== PF3D7_1110200 – Pre-mRNA-processing factor 6, putative in Plasmodium falciparum ==

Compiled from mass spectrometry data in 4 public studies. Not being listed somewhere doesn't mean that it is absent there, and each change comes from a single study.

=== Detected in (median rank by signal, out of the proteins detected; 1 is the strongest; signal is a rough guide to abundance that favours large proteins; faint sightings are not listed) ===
* cultured cells: rank 1200 of 3800 (2 studies, 1000 to 1300)
* gametocytes: rank 1300 of 4300 (1 study)
* asexual blood stage (Plasmodium falciparum with Homo sapiens): rank 2000 of 5900 (1 study)
* cultured cells (Plasmodium falciparum with Homo sapiens): rank 1400 of 2500 (1 study)